# lysA (Diaminopimelate decarboxylase), Akkermansia muciniphila

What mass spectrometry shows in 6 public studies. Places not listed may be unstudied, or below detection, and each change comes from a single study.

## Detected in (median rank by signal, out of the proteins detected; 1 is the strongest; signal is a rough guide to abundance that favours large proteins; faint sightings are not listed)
- cultured cells [no. 380 of 1400 (4 studies, 250 to 460)]
- feces (Mus musculus with Bacteroides caecimuris with Akkermansia muciniphila) [no. 2300 of 3900 (1 study)]

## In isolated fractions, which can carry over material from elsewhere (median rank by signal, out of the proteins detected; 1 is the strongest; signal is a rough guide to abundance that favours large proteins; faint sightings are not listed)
- cultured cells, EV-free supernatant [no. 250 of 1000 (1 study)]

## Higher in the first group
- feces of gnotobiotic mice colonized with Bacteroides caecimuris | added Akkermansia muciniphila vs Bacteroides caecimuris alone, in control mice | quantified only in wild type, +Akkermansia (n=6)
- feces of gnotobiotic mice colonized with Bacteroides caecimuris | added Akkermansia muciniphila vs Bacteroides caecimuris alone, in Hsp60-deleted mice | quantified only in Hsp60 deletion, +Akkermansia (n=6)

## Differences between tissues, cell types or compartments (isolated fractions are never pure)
- secreted fractions of Akkermansia muciniphila culture medium | extracellular vesicles vs EV-free supernatant | 4.2x lower (n=3)